**Caenorhabditis elegans zfr-1 DZF domain-containing protein [E9RKC7]**

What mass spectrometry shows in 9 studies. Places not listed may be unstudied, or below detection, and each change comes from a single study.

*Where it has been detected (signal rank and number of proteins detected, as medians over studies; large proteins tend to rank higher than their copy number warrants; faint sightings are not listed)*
- gonad  rank 660 of 2500 (1 study)
- whole organism  rank 1700 of 4200 (4 studies, 1300 to 2400)
- whole animal  rank 2000 of 5000 (3 studies, 1700 to 2000)

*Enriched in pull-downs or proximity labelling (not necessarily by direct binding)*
- anti-GFP nanobody pull-downs from embryo extracts of C. elegans expressing GFP-3xFLAG-CMTR-1; GFP-CMTR-1 pull-down vs control beads: quantified only in GFP-CMTR-1 IP (n=4)
- streptavidin pull-downs from Caenorhabditis elegans worms; UFD-3 TurboID pull-down vs no TurboID control: 6.3x (n=3)
- oligo(dT) pull-downs from young adult wild-type Caenorhabditis elegans worms; UV-crosslinked vs non-crosslinked oligo(dT) capture, wild type: 9.3x (n=2)
- oligo(dT) pull-downs from young adult vhl-1(ok161) mutant Caenorhabditis elegans worms; UV-crosslinked vs non-crosslinked oligo(dT) capture, vhl-1(ok161) mutant: 33x (n=2)

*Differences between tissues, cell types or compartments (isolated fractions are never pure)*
- Caenorhabditis elegans; gonad vs intestine, single-worm tissue: 9.2x higher (n=6)
- Caenorhabditis elegans; gonad vs intestine, tissue pooled from five worms: 14x higher (n=4)